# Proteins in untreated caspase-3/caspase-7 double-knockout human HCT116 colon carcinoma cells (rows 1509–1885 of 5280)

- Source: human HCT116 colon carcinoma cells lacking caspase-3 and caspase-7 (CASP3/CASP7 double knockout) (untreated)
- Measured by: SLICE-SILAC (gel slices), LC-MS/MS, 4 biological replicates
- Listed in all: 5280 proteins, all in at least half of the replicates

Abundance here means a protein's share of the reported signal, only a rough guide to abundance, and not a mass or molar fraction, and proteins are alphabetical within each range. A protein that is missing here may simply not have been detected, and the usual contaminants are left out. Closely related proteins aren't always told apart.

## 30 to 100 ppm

| gene name | accession | description |
| --- | --- | --- |
| AAMP | Q13685 | Angio-associated migratory cell protein |
| ACADSB | P45954 | Short/branched chain specific acyl-CoA dehydrogenase, mitochondrial |
| ACBD3 | Q9H3P7 | Golgi resident protein GCP60 |
| ACOT13 | Q9NPJ3 | Acyl-coenzyme A thioesterase 13 |
| ACSL4 | O60488 | Long-chain-fatty-acid--CoA ligase 4 |
| ACTL6A | O96019 | Actin-like protein 6A |
| ADI1 | Q9BV57 | Acireductone dioxygenase |
| AFG2B | Q9BVQ7 | ATPase family gene 2 protein homolog B |
| AHCYL1 | O43865 | S-adenosylhomocysteine hydrolase-like protein 1 |
| ANKRD17 | O75179 | Ankyrin repeat domain-containing protein 17 |
| AP1M2 | Q9Y6Q5 | AP-1 complex subunit mu-2 |
| AP3M1 | Q9Y2T2 | AP-3 complex subunit mu-1 |
| APOBEC3F | Q8IUX4 | DNA dC->dU-editing enzyme APOBEC-3F |
| ARF6 | P62330 | ADP-ribosylation factor 6 |
| ARGLU1 | Q9NWB6 | Arginine and glutamate-rich protein 1 |
| ARHGEF7 | Q14155 | Rho guanine nucleotide exchange factor 7 |
| ARID1A | O14497 | AT-rich interactive domain-containing protein 1A |
| ARL1 | P40616 | ADP-ribosylation factor-like protein 1 |
| ARL2 | P36404 | ADP-ribosylation factor-like protein 2 |
| ARL3 | P36405 | ADP-ribosylation factor-like protein 3 |
| ARPC5 | O15511 | Actin-related protein 2/3 complex subunit 5 |
| ASMTL | O95671 | Probable bifunctional dTTP/UTP pyrophosphatase/methyltransferase protein |
| ASPH | Q12797 | Aspartyl/asparaginyl beta-hydroxylase |
| ATAD1 | Q8NBU5 | Outer mitochondrial transmembrane helix translocase |
| ATP6V1E1 | P36543 | V-type proton ATPase subunit E 1 |
| BID | P55957 | BH3-interacting domain death agonist |
| BTAF1 | O14981 | TATA-binding protein-associated factor 172 |
| BUD31 | P41223 | Protein BUD31 homolog |
| C11orf98 | E9PRG8 | Uncharacterized protein C11orf98 |
| CAPG | P40121 | Macrophage-capping protein |
| CAV2 | P51636 | Caveolin-2 |
| CBFB | Q13951 | Core-binding factor subunit beta |
| CCAR1 | Q8IX12 | Cell division cycle and apoptosis regulator protein 1 |
| CCDC86 | Q9H6F5 | Coiled-coil domain-containing protein 86 |
| CDC123 | O75794 | Translation initiation factor eIF2 assembly protein |
| CDC42BPB | Q9Y5S2 | Serine/threonine-protein kinase MRCK beta |
| CDCP1 | Q9H5V8 | CUB domain-containing protein 1 |
| CDK11A/CDK11B | Q9UQ88 | Cyclin-dependent kinase 11A |
| CDK2 | P24941 | Cyclin-dependent kinase 2 |
| CDK5RAP3 | Q96JB5 | CDK5 regulatory subunit-associated protein 3 |
| CDK9 | P50750 | Cyclin-dependent kinase 9 |
| CFAP20 | Q9Y6A4 | Cilia- and flagella-associated protein 20 |
| CFL2 | Q9Y281 | Cofilin-2 |
| CHMP1A | Q9HD42 | Charged multivesicular body protein 1a |
| CHMP4B | Q9H444 | Charged multivesicular body protein 4b |
| CLASP1 | Q7Z460 | CLIP-associating protein 1 |
| CLDN3 | O15551 | Claudin-3 |
| CLPB | Q9H078 | Mitochondrial disaggregase |
| COASY | Q13057 | Bifunctional coenzyme A synthase |
| COIL | P38432 | Coilin |
| COPS7A | Q9UBW8 | COP9 signalosome complex subunit 7a |
| COPS8 | Q99627 | COP9 signalosome complex subunit 8 |
| COX20 | Q5RI15 | Cytochrome c oxidase assembly protein COX20, mitochondrial |
| CPSF7 | Q8N684 | Cleavage and polyadenylation specificity factor subunit 7 |
| CPT1A | P50416 | Carnitine O-palmitoyltransferase 1, liver isoform |
| CPT2 | P23786 | Carnitine O-palmitoyltransferase 2, mitochondrial |
| CRK | P46108 | Adapter molecule crk |
| CRKL | P46109 | Crk-like protein |
| CRNKL1 | Q9BZJ0 | Crooked neck-like protein 1 |
| CSRP1 | P21291 | Cysteine and glycine-rich protein 1 |
| CSTF1 | Q05048 | Cleavage stimulation factor subunit 1 |
| CSTF2 | P33240 | Cleavage stimulation factor subunit 2 |
| CTR9 | Q6PD62 | RNA polymerase-associated protein CTR9 homolog |
| CUL2 | Q13617 | Cullin-2 |
| CUL5 | Q93034 | Cullin-5 |
| DCAF13 | Q9NV06 | DDB1- and CUL4-associated factor 13 |
| DCAF7 | P61962 | DDB1- and CUL4-associated factor 7 |
| DDX20 | Q9UHI6 | Probable ATP-dependent RNA helicase DDX20 |
| DDX39A | O00148 | ATP-dependent RNA helicase DDX39A |
| DDX52 | Q9Y2R4 | Probable ATP-dependent RNA helicase DDX52 |
| DDX56 | Q9NY93 | Probable ATP-dependent RNA helicase DDX56 |
| DFFA | O00273 | DNA fragmentation factor subunit alpha |
| DHX16 | O60231 | Pre-mRNA-splicing factor ATP-dependent RNA helicase DHX16 |
| DHX29 | Q7Z478 | ATP-dependent RNA helicase DHX29 |
| DIABLO | Q9NR28 | Diablo IAP-binding mitochondrial protein |
| DLG1 | Q12959 | Disks large homolog 1 |
| DNAJB6 | O75190 | DnaJ homolog subfamily B member 6 |
| DNAJC2 | Q99543 | DnaJ homolog subfamily C member 2 |
| DNAJC3 | Q13217 | DnaJ homolog subfamily C member 3 |
| DOCK7 | Q96N67 | Dedicator of cytokinesis protein 7 |
| DPF2 | Q92785 | Zinc finger protein ubi-d4 |
| DPM1 | O60762 | Dolichol-phosphate mannosyltransferase subunit 1 |
| DPYSL3 | Q14195 | Dihydropyrimidinase-related protein 3 |
| DSG2 | Q14126 | Desmoglein-2 |
| DYNC1I2 | Q13409 | Cytoplasmic dynein 1 intermediate chain 2 |
| ECH1 | Q13011 | Delta(3,5)-Delta(2,4)-dienoyl-CoA isomerase, mitochondrial |
| ECHDC1 | Q9NTX5 | Ethylmalonyl-CoA decarboxylase |
| ECI1 | P42126 | Enoyl-CoA delta isomerase 1, mitochondrial |
| EHD2 | Q9NZN4 | EH domain-containing protein 2 |
| EML4 | Q9HC35 | Echinoderm microtubule-associated protein-like 4 |
| ENAH | Q8N8S7 | Protein enabled homolog |
| ENOPH1 | Q9UHY7 | Enolase-phosphatase E1 |
| EPPK1 | P58107 | Epiplakin |
| EPSTI1 | Q96J88 | Epithelial-stromal interaction protein 1 |
| ERC1 | Q8IUD2 | ELKS/Rab6-interacting/CAST family member 1 |
| ESRP1 | Q6NXG1 | Epithelial splicing regulatory protein 1 |
| EXOSC10 | Q01780 | Exosome complex component 10 |
| F11R | Q9Y624 | Junctional adhesion molecule A |
| F8W031 | F8W031 | DUF3456 domain-containing protein |
| FAF2 | Q96CS3 | FAS-associated factor 2 |
| FAM50A | Q14320 | Protein FAM50A |
| FAM83H | Q6ZRV2 | Protein FAM83H |
| FHL2 | Q14192 | Four and a half LIM domains protein 2 |
| FKBP5 | Q13451 | Peptidyl-prolyl cis-trans isomerase FKBP5 |
| FTO | Q9C0B1 | Alpha-ketoglutarate-dependent dioxygenase FTO |
| FXR2 | P51116 | RNA-binding protein FXR2 |
| GAA | P10253 | Lysosomal alpha-glucosidase |
| GALE | Q14376 | UDP-glucose 4-epimerase |
| GATD3 | P0DPI2 | Glutamine amidotransferase-like class 1 domain-containing protein 3, mitochondrial |
| GCLC | P48506 | Glutamate--cysteine ligase catalytic subunit |
| GEMIN4 | P57678 | Gem-associated protein 4 |
| GGCT | O75223 | Gamma-glutamylcyclotransferase |
| GLS | O94925 | Glutaminase kidney isoform, mitochondrial |
| GLUL | P15104 | Glutamine synthetase |
| GMPPA | Q96IJ6 | Mannose-1-phosphate guanylyltransferase regulatory subunit alpha |
| GNA11 | P29992 | Guanine nucleotide-binding protein subunit alpha-11 |
| GNL1 | P36915 | Guanine nucleotide-binding protein-like 1 |
| GNL2 | Q13823 | Nucleolar GTP-binding protein 2 |
| GNL3L | Q9NVN8 | Guanine nucleotide-binding protein-like 3-like protein |
| GNPAT | O15228 | Dihydroxyacetone phosphate acyltransferase |
| GORASP2 | Q9H8Y8 | Golgi reassembly-stacking protein 2 |
| GSDMD | P57764 | Gasdermin-D |
| GSTK1 | Q9Y2Q3 | Glutathione S-transferase kappa 1 |
| GTF2B | Q00403 | Transcription initiation factor IIB |
| GTF3C1 | Q12789 | General transcription factor 3C polypeptide 1 |
| GTF3C4 | Q9UKN8 | General transcription factor 3C polypeptide 4 |
| GYS1 | P13807 | Glycogen [starch] synthase, muscle |
| H0YC42 | H0YC42 | Tumor protein D52 |
| H1-10 | Q92522 | Histone H1.10 |
| H3-3A/H3-4/H3-5 | P84243 | Histone H3.3 |
| HADH | Q16836 | Hydroxyacyl-coenzyme A dehydrogenase, mitochondrial |
| HDGFL2 | Q7Z4V5 | Hepatoma-derived growth factor-related protein 2 |
| HDHD5 | Q9BXW7 | Haloacid dehalogenase-like hydrolase domain-containing 5 |
| HIP1R | O75146 | Huntingtin-interacting protein 1-related protein |
| HK2 | E9PB90 | Hexokinase |
| HMGB3 | O15347 | High mobility group protein B3 |
| HNRNPH2 | P55795 | Heterogeneous nuclear ribonucleoprotein H2 |
| HTATSF1 | O43719 | 17S U2 SnRNP complex component HTATSF1 |
| IDH3G | P51553 | Isocitrate dehydrogenase [NAD] subunit gamma, mitochondrial |
| IMP4 | Q96G21 | U3 small nucleolar ribonucleoprotein protein IMP4 |
| IPO11 | Q9UI26 | Importin-11 |
| IRF2BPL | Q9H1B7 | Probable E3 ubiquitin-protein ligase IRF2BPL |
| ISG15 | P05161 | Ubiquitin-like protein ISG15 |
| ITGA2 | P17301 | Integrin alpha-2 |
| ITGB6 | P18564 | Integrin beta-6 |
| ITPR3 | Q14573 | Inositol 1,4,5-trisphosphate-gated calcium channel ITPR3 |
| JPT1 | Q9UK76 | Jupiter microtubule associated homolog 1 |
| KDELR1 | P24390 | ER lumen protein-retaining receptor 1 |
| KDM1A | O60341 | Lysine-specific histone demethylase 1A |
| KDM3B | Q7LBC6 | Lysine-specific demethylase 3B |
| KIF2A | O00139 | Kinesin-like protein KIF2A |
| KIF4A | O95239 | Chromosome-associated kinesin KIF4A |
| KLC2 | Q9H0B6 | Kinesin light chain 2 |
| KRI1 | Q8N9T8 | Protein KRI1 homolog |
| LAMP2 | P13473 | Lysosome-associated membrane glycoprotein 2 |
| LARP4 | Q71RC2 | La-related protein 4 |
| LBR | Q14739 | Delta(14)-sterol reductase LBR |
| LIG3 | P49916 | DNA ligase 3 |
| LLGL2 | Q6P1M3 | LLGL scribble cell polarity complex component 2 |
| LRPAP1 | P30533 | Alpha-2-macroglobulin receptor-associated protein |
| LSG1 | Q9H089 | Large subunit GTPase 1 homolog |
| LSM14A | Q8ND56 | Protein LSM14 homolog A |
| LSM3 | P62310 | U6 snRNA-associated Sm-like protein LSm3 |
| LSS | P48449 | Lanosterol synthase |
| LYPLA2 | O95372 | Acyl-protein thioesterase 2 |
| LZTFL1 | Q9NQ48 | Leucine zipper transcription factor-like protein 1 |
| MACROH2A2 | Q9P0M6 | Core histone macro-H2A.2 |
| MAP1S | Q66K74 | Microtubule-associated protein 1S |
| MAPK14 | Q16539 | Mitogen-activated protein kinase 14 |
| MARCKSL1 | P49006 | MARCKS-related protein |
| MDC1 | Q14676 | Mediator of DNA damage checkpoint protein 1 |
| MGST3 | O14880 | Glutathione S-transferase 3, mitochondrial |
| MORF4L1 | Q9UBU8 | Mortality factor 4-like protein 1 |
| MPHOSPH10 | O00566 | U3 small nucleolar ribonucleoprotein protein MPP10 |
| MRPL13 | Q9BYD1 | Large ribosomal subunit protein uL13m |
| MRPL15 | Q9P015 | Large ribosomal subunit protein uL15m |
| MRPL19 | P49406 | Large ribosomal subunit protein bL19m |
| MRPL21 | Q7Z2W9 | Large ribosomal subunit protein bL21m |
| MRPL38 | Q96DV4 | Large ribosomal subunit protein mL38 |
| MRPL49 | Q13405 | Large ribosomal subunit protein mL49 |
| MRPS30 | Q9NP92 | Large ribosomal subunit protein mL65 |
| MRPS31 | Q92665 | Small ribosomal subunit protein mS31 |
| MRPS34 | P82930 | Small ribosomal subunit protein mS34 |
| MRPS5 | P82675 | Small ribosomal subunit protein uS5m |
| MRPS7 | Q9Y2R9 | Small ribosomal subunit protein uS7m |
| MRPS9 | P82933 | Small ribosomal subunit protein uS9m |
| MRRF | Q96E11 | Ribosome-recycling factor, mitochondrial |
| MSI2 | Q96DH6 | RNA-binding protein Musashi homolog 2 |
| MYO18A | Q92614 | Unconventional myosin-XVIIIa |
| NAA10 | P41227 | N-alpha-acetyltransferase 10 |
| NAA25 | Q14CX7 | N-alpha-acetyltransferase 25, NatB auxiliary subunit |
| NAE1 | Q13564 | NEDD8-activating enzyme E1 regulatory subunit |
| NCAPG | Q9BPX3 | Condensin complex subunit 3 |
| NDUFA6 | P56556 | NADH dehydrogenase [ubiquinone] 1 alpha subcomplex subunit 6 |
| NDUFA8 | P51970 | NADH dehydrogenase [ubiquinone] 1 alpha subcomplex subunit 8 |
| NDUFB10 | O96000 | NADH dehydrogenase [ubiquinone] 1 beta subcomplex subunit 10 |
| NDUFB9 | Q9Y6M9 | NADH dehydrogenase [ubiquinone] 1 beta subcomplex subunit 9 |
| NDUFV2 | P19404 | NADH dehydrogenase [ubiquinone] flavoprotein 2, mitochondrial |
| NELFB | Q8WX92 | Negative elongation factor B |
| NELFCD | Q8IXH7 | Negative elongation factor C/D |
| NFKB2 | Q00653 | Nuclear factor NF-kappa-B p100 subunit |
| NHP2 | Q9NX24 | H/ACA ribonucleoprotein complex subunit 2 |
| NKRF | O15226 | NF-kappa-B-repressing factor |
| NLE1 | Q9NVX2 | Notchless protein homolog 1 |
| NME3 | Q13232 | Nucleoside diphosphate kinase 3 |
| NOL10 | Q9BSC4 | Nucleolar protein 10 |
| NOL6 | Q9H6R4 | Nucleolar protein 6 |
| NSUN5 | Q96P11 | 28S rRNA (cytosine-C(5))-methyltransferase |
| NUFIP2 | Q7Z417 | FMR1-interacting protein NUFIP2 |
| NUP153 | P49790 | Nuclear pore complex protein Nup153 |
| NUP54 | Q7Z3B4 | Nucleoporin p54 |
| NUP62 | P37198 | Nuclear pore glycoprotein p62 |
| NUP85 | Q9BW27 | Nuclear pore complex protein Nup85 |
| OGFOD1 | Q8N543 | Prolyl 3-hydroxylase OGFOD1 |
| OGT | O15294 | UDP-N-acetylglucosamine--peptide N-acetylglucosaminyltransferase 110 kDa subunit |
| OSBPL8 | Q9BZF1 | Oxysterol-binding protein-related protein 8 |
| OSTC | Q9NRP0 | Oligosaccharyltransferase complex subunit OSTC |
| OXCT1 | P55809 | Succinyl-CoA:3-ketoacid coenzyme A transferase 1, mitochondrial |
| PARN | O95453 | Poly(A)-specific ribonuclease PARN |
| PARP4 | Q9UKK3 | Protein mono-ADP-ribosyltransferase PARP4 |
| PAWR | Q96IZ0 | PRKC apoptosis WT1 regulator protein |
| PBDC1 | Q9BVG4 | Protein PBDC1 |
| PBK | Q96KB5 | Lymphokine-activated killer T-cell-originated protein kinase |
| PCYT2 | Q99447 | Ethanolamine-phosphate cytidylyltransferase |
| PDLIM7 | Q9NR12 | PDZ and LIM domain protein 7 |
| PDXK | O00764 | Pyridoxal kinase |
| PFDN1 | O60925 | Prefoldin subunit 1 |
| PFDN4 | Q9NQP4 | Prefoldin subunit 4 |
| PFDN5 | Q99471 | Prefoldin subunit 5 |
| PFDN6 | O15212 | Prefoldin subunit 6 |
| PGRMC2 | O15173 | Membrane-associated progesterone receptor component 2 |
| PHF5A | Q7RTV0 | PHD finger-like domain-containing protein 5A |
| PHPT1 | Q9NRX4 | 14 kDa phosphohistidine phosphatase |
| PITPNA | Q00169 | Phosphatidylinositol transfer protein alpha isoform |
| PITRM1 | Q5JRX3 | Presequence protease, mitochondrial |
| PKN2 | Q16513 | Serine/threonine-protein kinase N2 |
| PLAA | Q9Y263 | Phospholipase A-2-activating protein |
| PM20D2 | Q8IYS1 | Xaa-Arg dipeptidase |
| PNO1 | Q9NRX1 | RNA-binding protein PNO1 |
| PNPO | Q9NVS9 | Pyridoxine-5'-phosphate oxidase |
| PODXL | O00592 | Podocalyxin |
| POLDIP2 | Q9Y2S7 | Polymerase delta-interacting protein 2 |
| POLR1A | O95602 | DNA-directed RNA polymerase I subunit RPA1 |
| POLR2C | P19387 | DNA-directed RNA polymerase II subunit RPB3 |
| POLR2E | P19388 | DNA-directed RNA polymerases I, II, and III subunit RPABC1 |
| PPCS | Q9HAB8 | Phosphopantothenate--cysteine ligase |
| PPFIA1 | Q13136 | Liprin-alpha-1 |
| PPIL4 | Q8WUA2 | Peptidyl-prolyl cis-trans isomerase-like 4 |
| PPP1CC | P36873 | Serine/threonine-protein phosphatase PP1-gamma catalytic subunit |
| PPP1R7 | Q15435 | Protein phosphatase 1 regulatory subunit 7 |
| PPP1R8 | Q12972 | Nuclear inhibitor of protein phosphatase 1 |
| PPP2R5D | Q14738 | Serine/threonine-protein phosphatase 2A 56 kDa regulatory subunit delta isoform |
| PPP3R1 | P63098 | Calcineurin subunit B type 1 |
| PPP4C | P60510 | Serine/threonine-protein phosphatase 4 catalytic subunit |
| PPP4R3A | Q6IN85 | Serine/threonine-protein phosphatase 4 regulatory subunit 3A |
| PPP6C | O00743 | Serine/threonine-protein phosphatase 6 catalytic subunit |
| PPP6R3 | Q5H9R7 | Serine/threonine-protein phosphatase 6 regulatory subunit 3 |
| PRIM2 | P49643 | DNA primase large subunit |
| PRKACA | P17612 | cAMP-dependent protein kinase catalytic subunit alpha |
| PRKAR2A | P13861 | cAMP-dependent protein kinase type II-alpha regulatory subunit |
| PRPF3 | O43395 | U4/U6 small nuclear ribonucleoprotein Prp3 |
| PRPSAP2 | O60256 | Phosphoribosyl pyrophosphate synthase-associated protein 2 |
| PRRC1 | Q96M27 | Protein PRRC1 |
| PSMD9 | O00233 | 26S proteasome non-ATPase regulatory subunit 9 |
| PSME4 | Q14997 | Proteasome activator complex subunit 4 |
| PSMG1 | O95456 | Proteasome assembly chaperone 1 |
| PSPH | P78330 | Phosphoserine phosphatase |
| PTCD1 | O75127 | Pentatricopeptide repeat-containing protein 1, mitochondrial |
| PTCD3 | Q96EY7 | Small ribosomal subunit protein mS39 |
| PTK7 | Q13308 | Inactive tyrosine-protein kinase 7 |
| PTPA | Q15257 | Serine/threonine-protein phosphatase 2A activator |
| PTPN23 | Q9H3S7 | Tyrosine-protein phosphatase non-receptor type 23 |
| QDPR | P09417 | Dihydropteridine reductase |
| RAB18 | Q9NP72 | Ras-related protein Rab-18 |
| RABGGTB | P53611 | Geranylgeranyl transferase type-2 subunit beta |
| RAI14 | Q9P0K7 | Ankycorbin |
| RAP1GDS1 | P52306 | Rap1 GTPase-GDP dissociation stimulator 1 |
| RAVER1 | Q8IY67 | Ribonucleoprotein PTB-binding 1 |
| RBBP5 | Q15291 | Retinoblastoma-binding protein 5 |
| RBBP7 | Q16576 | Histone-binding protein RBBP7 |
| RBM12 | Q9NTZ6 | RNA-binding protein 12 |
| RBM12B | Q8IXT5 | RNA-binding protein 12B |
| RBM15 | Q96T37 | RNA-binding protein 15 |
| RBM3 | P98179 | RNA-binding protein 3 |
| RDH11 | Q8TC12 | Retinol dehydrogenase 11 |
| RFC1 | P35251 | Replication factor C subunit 1 |
| RFC5 | P40937 | Replication factor C subunit 5 |
| RHEB | Q15382 | GTP-binding protein Rheb |
| RHOG | P84095 | Rho-related GTP-binding protein RhoG |
| RLIG1 | Q8N999 | RNA ligase 1 |
| RMDN1 | Q96DB5 | Regulator of microtubule dynamics protein 1 |
| RNF40 | O75150 | E3 ubiquitin-protein ligase BRE1B |
| RNMT | O43148 | mRNA cap guanine-N(7) methyltransferase |
| RPL7L1 | Q6DKI1 | Ribosomal protein uL30-like |
| RRP1 | P56182 | Ribosomal RNA processing protein 1 homolog A |
| RSU1 | Q15404 | Ras suppressor protein 1 |
| S100A13 | Q99584 | Protein S100-A13 |
| S100A16 | Q96FQ6 | Protein S100-A16 |
| SARS2 | Q9NP81 | Serine--tRNA ligase, mitochondrial |
| SBDS | Q9Y3A5 | Ribosome maturation protein SBDS |
| SCARB2 | Q14108 | Lysosome membrane protein 2 |
| SCD5 | Q86SK9 | Stearoyl-CoA desaturase 5 |
| SCFD1 | Q8WVM8 | Sec1 family domain-containing protein 1 |
| SDAD1 | Q9NVU7 | Protein SDA1 homolog |
| SDF2L1 | Q9HCN8 | Stromal cell-derived factor 2-like protein 1 |
| SEC11A | P67812 | Signal peptidase complex catalytic subunit SEC11A |
| SF3B4 | Q15427 | Splicing factor 3B subunit 4 |
| SLC16A1 | P53985 | Monocarboxylate transporter 1 |
| SLC25A22 | Q9H936 | Mitochondrial glutamate carrier 1 |
| SMARCA1 | P28370 | SWI/SNF-related matrix-associated actin-dependent regulator of chromatin subfamily A member 1 |
| SMARCB1 | Q12824 | SWI/SNF-related matrix-associated actin-dependent regulator of chromatin subfamily B member 1 |
| SMARCC2 | Q8TAQ2 | SWI/SNF complex subunit SMARCC2 |
| SMCHD1 | A6NHR9 | Structural maintenance of chromosomes flexible hinge domain-containing protein 1 |
| SMNDC1 | O75940 | Survival of motor neuron-related-splicing factor 30 |
| SNX5 | Q9Y5X3 | Sorting nexin-5 |
| SPAG9 | O60271 | C-Jun-amino-terminal kinase-interacting protein 4 |
| SPCS2 | Q15005 | Signal peptidase complex subunit 2 |
| SPCS3 | P61009 | Signal peptidase complex subunit 3 |
| SPTLC1 | O15269 | Serine palmitoyltransferase 1 |
| SPTLC2 | O15270 | Serine palmitoyltransferase 2 |
| SRPK1 | Q96SB4 | SRSF protein kinase 1 |
| SRSF11 | Q05519 | Serine/arginine-rich splicing factor 11 |
| STK3 | Q13188 | Serine/threonine-protein kinase 3 |
| STXBP2 | Q15833 | Syntaxin-binding protein 2 |
| SUPT6H | Q7KZ85 | Transcription elongation factor SPT6 |
| SYAP1 | Q96A49 | Synapse-associated protein 1 |
| SYNJ2BP | P57105 | Synaptojanin-2-binding protein |
| TBC1D15 | Q8TC07 | TBC1 domain family member 15 |
| TBC1D4 | O60343 | TBC1 domain family member 4 |
| TBCB | Q99426 | Tubulin-folding cofactor B |
| TBCE | Q15813 | Tubulin-specific chaperone E |
| TFAM | Q00059 | Transcription factor A, mitochondrial |
| TIPRL | O75663 | TIP41-like protein |
| TMEM109 | Q9BVC6 | Voltage-gated monoatomic cation channel TMEM109 |
| TMEM33 | P57088 | Transmembrane protein 33 |
| TPD52 | P55327 | Tumor protein D52 |
| TRA2A | Q13595 | Transformer-2 protein homolog alpha |
| TRAPPC3 | O43617 | Trafficking protein particle complex subunit 3 |
| TRMT1 | Q9NXH9 | tRNA (guanine(26)-N(2))-dimethyltransferase |
| TRMT112 | Q9UI30 | Multifunctional methyltransferase subunit TRM112-like protein |
| TRRAP | Q9Y4A5 | Transformation/transcription domain-associated protein |
| TSG101 | Q99816 | Tumor susceptibility gene 101 protein |
| TST | Q16762 | Thiosulfate sulfurtransferase |
| TTC1 | Q99614 | Tetratricopeptide repeat protein 1 |
| TTN | Q8WZ42 | Titin |
| TUBA1C | Q9BQE3 | Tubulin alpha-1C chain |
| TUBG1/TUBG2 | P23258 | Tubulin gamma-1 chain |
| TXLNA | P40222 | Alpha-taxilin |
| UAP1 | Q16222 | UDP-N-acetylhexosamine pyrophosphorylase |
| UBE2S | Q16763 | Ubiquitin-conjugating enzyme E2 S |
| UBLCP1 | Q8WVY7 | Ubiquitin-like domain-containing CTD phosphatase 1 |
| UBQLN1 | Q9UMX0 | Ubiquilin-1 |
| UBXN1 | Q04323 | UBX domain-containing protein 1 |
| UBXN7 | O94888 | UBX domain-containing protein 7 |
| UQCRH/UQCRHL | P07919 | Cytochrome b-c1 complex subunit 6, mitochondrial |
| USP11 | P51784 | Ubiquitin carboxyl-terminal hydrolase 11 |
| USP15 | Q9Y4E8 | Ubiquitin carboxyl-terminal hydrolase 15 |
| USP24 | Q9UPU5 | Ubiquitin carboxyl-terminal hydrolase 24 |
| USP9X | Q93008 | Ubiquitin carboxyl-terminal hydrolase 9X |
| UTP18 | Q9Y5J1 | U3 small nucleolar RNA-associated protein 18 homolog |
| UTP20 | O75691 | Small subunit processome component 20 homolog |
| UTP25 | Q68CQ4 | U3 small nucleolar RNA-associated protein 25 homolog |
| UTP3 | Q9NQZ2 | Something about silencing protein 10 |
| UTP4 | Q969X6 | U3 small nucleolar RNA-associated protein 4 homolog |
| UTP6 | Q9NYH9 | U3 small nucleolar RNA-associated protein 6 homolog |
| VAMP3 | Q15836 | Vesicle-associated membrane protein 3 |
| VAPA | Q9P0L0 | Vesicle-associated membrane protein-associated protein A |
| VASP | P50552 | Vasodilator-stimulated phosphoprotein |
| VBP1 | P61758 | Prefoldin subunit 3 |
| VPS13C | Q709C8 | Intermembrane lipid transfer protein VPS13C |
| WDHD1 | O75717 | WD repeat and HMG-box DNA-binding protein 1 |
| WDR18 | Q9BV38 | WD repeat-containing protein 18 |
| WDR5 | P61964 | WD repeat-containing protein 5 |
| XAB2 | Q9HCS7 | Pre-mRNA-splicing factor SYF1 |
| XPOT | O43592 | Exportin-T |
| YARS2 | Q9Y2Z4 | Tyrosine--tRNA ligase, mitochondrial |
| ZNF622 | Q969S3 | Cytoplasmic 60S subunit biogenesis factor ZNF622 |